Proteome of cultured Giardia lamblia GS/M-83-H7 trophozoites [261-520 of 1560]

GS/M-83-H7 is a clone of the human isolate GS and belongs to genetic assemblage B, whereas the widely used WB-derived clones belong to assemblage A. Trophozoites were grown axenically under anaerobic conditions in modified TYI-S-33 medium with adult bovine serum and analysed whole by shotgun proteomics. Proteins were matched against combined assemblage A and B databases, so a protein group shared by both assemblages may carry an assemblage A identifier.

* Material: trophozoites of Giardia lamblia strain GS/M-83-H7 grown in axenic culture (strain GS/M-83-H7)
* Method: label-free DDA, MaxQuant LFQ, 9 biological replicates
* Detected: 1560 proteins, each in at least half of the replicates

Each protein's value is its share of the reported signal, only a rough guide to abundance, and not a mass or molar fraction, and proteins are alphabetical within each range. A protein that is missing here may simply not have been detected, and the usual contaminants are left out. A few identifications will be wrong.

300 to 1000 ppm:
id	description
GL50803_0015106	Importin beta
GL50803_100864	
GL50803_101501	
GL50803_103373	
GL50803_104250	
GL50803_10450	
GL50803_10524	
GL50803_10623	
GL50803_10780	Ribosomal protein S27
GL50803_10808	
GL50803_112846	
GL50803_11397	
GL50803_11992	
GL50803_13500	
GL50803_14171	
GL50803_14285	
GL50803_14321	
GL50803_15097	
GL50803_15214	
GL50803_15251	
GL50803_15383	
GL50803_15409	
GL50803_15567	
GL50803_16044	Large ribosomal subunit protein eL22
GL50803_16114	
GL50803_16124	
GL50803_16125	
GL50803_16235	
GL50803_16424	
GL50803_16504	
GL50803_16766	
GL50803_16935	
GL50803_16969	
GL50803_17195	
GL50803_17231	
GL50803_17249	
GL50803_17304	
GL50803_17400	
GL50803_17411	
GL50803_21444	
GL50803_23017	
GL50803_23833	
GL50803_33862	
GL50803_35341	
GL50803_3910	
GL50803_39483	Ribosomal protein S29A
GL50803_40817	
GL50803_4197	
GL50803_5649	
GL50803_6242	
GL50803_6289	
GL50803_7082	
GL50803_7244	
GL50803_7260	
GL50803_7588	
GL50803_8217	
GL50803_8407	
GL50803_8692	
GL50803_8726	
GL50803_8805	
GL50803_91354	
GL50803_9355	
GL50803_94463	
GL50803_9810	
GSB_101501	serine--tRNA ligase
GSB_102101	Kinesin-like protein
GSB_102108	Clathrin heavy chain
GSB_10231	Putative TCP-1/cpn60 chaperonin family protein
GSB_10255	RNA helicase
GSB_10367	SSU ribosomal protein S24E
GSB_10429	Putative p23-like domain protein
GSB_10570	peptidylprolyl isomerase
GSB_11164	Ankyrin repeat protein
GSB_11165	Ankyrin repeat protein
GSB_11301	nucleoside-diphosphate kinase
GSB_11354	Uncharacterized protein
GSB_113553	non-specific serine/threonine protein kinase
GSB_113622	Ankyrin repeat protein
GSB_11950	LSU ribosomal protein L18E
GSB_12108	Threonine dehydratase
GSB_12139	Ankyrin repeat protein
GSB_12885	SEP domain-containing protein
GSB_12981	SSU ribosomal protein S7P
GSB_13268	40S ribosomal protein S25
GSB_13350	Alcohol dehydrogenase / Acetaldehyde dehydrogenase
GSB_13998	threonine--tRNA ligase
GSB_14091	LSU ribosomal protein L14E
GSB_14254	Ankyrin repeat protein
GSB_14373	Dynamin GTPase
GSB_14375	asparagine--tRNA ligase
GSB_14614	Eukaryotic translation initiation factor 5A
GSB_14670	Protein disulfide isomerase
GSB_14742	non-specific serine/threonine protein kinase
GSB_14938	LSU ribosomal protein L11P
GSB_150230	Putative PX domain protein
GSB_150246	High cysteine membrane EGF-like protein
GSB_150421	Uncharacterized protein
GSB_150780	Uncharacterized protein
GSB_150855	Uncharacterized protein
GSB_150963	Variant-specific surface protein
GSB_151010	Uncharacterized protein
GSB_151164	Major surface-labeled trophozoite antigen
GSB_151169	UBA domain-containing protein
GSB_151183	EGF-like domain-containing protein
GSB_151348	Coiled-coil protein
GSB_151664	Uncharacterized protein
GSB_151758	Variant-specific surface protein
GSB_151763	Chromosome segregation protein SMC
GSB_151884	2,5-diketo-D-gluconic acid reductase
GSB_152339	Variant-specific surface protein
GSB_152376	Chromosome segregation protein SMC
GSB_152412	Putative BRO1 domain protein
GSB_15260	SSU ribosomal protein S15
GSB_152605	SIR2 family protein
GSB_152732	RRM domain-containing protein
GSB_153047	LSU ribosomal protein L7AE
GSB_153259	Variant-specific surface protein
GSB_153397	EGF family protein
GSB_15383	
GSB_15410	Serine/threonine protein kinase
GSB_154920	Variant-specific surface protein
GSB_15499	Chromosome segregation protein SMC
GSB_15520	LSU ribosomal protein L21E
GSB_15918	Uncharacterized protein
GSB_16086	LSU ribosomal protein L2P
GSB_16114	LSU ribosomal protein L36E
GSB_16202	Axoneme central apparatus protein
GSB_16263	Sjogrens syndrome nuclear autoantigen 1-like protein
GSB_16298	SSU ribosomal protein S27AE / Ubiquitin
GSB_16412	105/110 kDa heat shock protein, nucleotide-binding domain
GSB_16431	LSU ribosomal protein L19E
GSB_16468	Cathepsin B-like cysteine proteinase
GSB_16648	CCDC81 HU domain-containing protein
GSB_16653	Putative FYVE zinc finger protein
GSB_16802	
GSB_1695	Small GTPase, Rab subfamily protein
GSB_16967	Serine/threonine-protein kinase NEK
GSB_17046	Ankyrin repeat protein
GSB_17121	Heat shock protein 70
GSB_17244	60S ribosomal protein L7a
GSB_17265	Dynein gamma chain, flagellar outer arm
GSB_17337	LSU ribosomal protein L12AE
GSB_17395	LSU ribosomal protein, L18p/L5e family
GSB_17482	T-complex protein 1 subunit delta
GSB_17563	Mitogen-activated protein kinase
GSB_17579	inositol-3-phosphate synthase
GSB_19003	LSU ribosomal protein L24E
GSB_2101	Cytidine deaminase
GSB_21423	Beta-adaptin
GSB_23833	Vacuolar protein sorting-associated protein 35
GSB_24880	EGF family protein
GSB_27310	Putative TPR repeat family protein
GSB_27614	Ribose 5-phosphate isomerase
GSB_29307	UTP--glucose-1-phosphate uridylyltransferase
GSB_36069	LSU ribosomal protein L34E
GSB_41512	DM10 domain-containing protein
GSB_4197	Lipid-binding srpbcc domain protein
GSB_4852	Uncharacterized protein
GSB_5188	Ankyrin repeat protein
GSB_5795	Leucine rich repeat family, N-terminal domain protein
GSB_6184	Branched-chain amino acid aminotransferase
GSB_6226	Alpha-1,4 glucan phosphorylase
GSB_6304	Hydrogenase-1
GSB_6752	Rhodanese family protein
GSB_7260	Aldose reductase
GSB_7439	Heat repeat family protein
GSB_7789	ADP-ribosylation factor
GSB_7843	SNF7 family protein
GSB_8682	glucose-6-phosphate dehydrogenase (NADP(+))
GSB_8726	Actin related protein
GSB_8917	Clathrin associated adaptor complex, mu2 subunit, C-terminal domain protein
GSB_9008	NAD(P)H oxidoreductase
GSB_9088	Putative glutamine amidotransferase type 1 domain protein
GSB_9115	Glucose-6-phosphate isomerase
GSB_9355	Thioredoxin-like protein
GSB_9719	NADH oxidase
GSB_97219	rRNA 2'-O-methyltransferase fibrillarin
GSB_98054	Heat shock protein 90
GSB_9808	Chaperone protein dnaJ
GSB_9810	LSU ribosomal protein L44E
GSB_9827	
plk	Serine/threonine-protein kinase PLK

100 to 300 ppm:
id	protein_name
GL50803_11720	
GL50803_14469	
GL50803_16376	
GL50803_2107	
GL50803_21505	
GL50803_29327	
GL50803_32658	
GL50803_34093	
GL50803_3822	
GL50803_480	
GL50803_5258	
GL50803_6464	
GL50803_8174	
GL50803_91056	
GL50803_92498	
GL50803_93938	
GL50803_9825	
GSB_10016	Thioredoxin domain-containing protein
GSB_103059	Dynein heavy chain
GSB_10358	Flavoprotein
GSB_10370	ATP/GTP binding protein
GSB_104173	isoleucine--tRNA ligase
GSB_10524	Uncharacterized protein
GSB_10661	Ubiquitin-like 1-activating enzyme E1A
GSB_10778	Uncharacterized protein
GSB_10882	Uncharacterized protein
GSB_11342	Uncharacterized protein
GSB_113892	Long-chain-fatty-acid--CoA ligase
GSB_114246	Obg-like ATPase 1
GSB_114776	Vesicle-fusing ATPase
GSB_114815	EGF-like domain-containing protein
GSB_11992	T-complex protein 1 subunit epsilon
GSB_12216	Vacuolar ATP synthase subunit B
GSB_14620	40S ribosomal protein S6
GSB_150245	Transporter, MFS superfamily protein
GSB_15106	Heat repeat family protein
GSB_151373	
GSB_151937	Uncharacterized protein
GSB_152379	LSU ribosomal protein L3P
GSB_15247	Molecular chaperone, HSP90 family protein
GSB_15251	Uncharacterized protein
GSB_153123	Variant-specific surface protein
GSB_153959	1-acyl-sn-glycerol-3-phosphate acyltransferase / Calcineurin B regulatory subunit
GSB_154062	Variant-specific surface protein
GSB_15574	Acylamino-acid-releasing enzyme
GSB_15869	GTP-binding nuclear protein
GSB_16124	T-complex protein 1 subunit eta
GSB_16160	Cathepsin B-like cysteine proteinase
GSB_16376	Superfamily II DNA and RNA helicase
GSB_16404	Thioredoxin domain-containing protein
GSB_16424	Uncharacterized protein
GSB_1649	Tubulin-specific chaperone A
GSB_16549	Uridine kinase
GSB_17150	NAD(P)H:menadione oxidoreductase
GSB_17255	Uncharacterized protein
GSB_17565	RuvB-like helicase
GSB_21943	Uncharacterized protein
GSB_29490	Phospholipid-binding Copine Family Protein
GSB_40817	Actin related protein
GSB_4652	SSU ribosomal protein S9P/S16
GSB_4653	Serine protease inhibitor-like protein
GSB_480	Translation initiation inhibitor
GSB_5010	Serine/threonine-protein phosphatase
GSB_6283	ATP-dependent RNA helicase
GSB_7195	Glutamate synthase
GSB_7287	Putative TPR repeat family protein
GSB_7309	t-SNARE coiled-coil homology domain-containing protein
GSB_8217	Uridine kinase
GSB_8407	Aminoacyl-histidine dipeptidase
GSB_8496	Small GTPase, Rho subfamily protein
GSB_8692	CBS domain-containing protein
GSB_8805	Serine/threonine protein kinase
GSB_9062	Long-chain-fatty-acid--CoA ligase
GSB_91056	Aspartate aminotransferase
GSB_91919	T-complex protein 1 subunit alpha
GSB_92760	Uncharacterized protein
GSB_9558	Small GTPase, Rab family domain protein
GSB_9803	RNA binding protein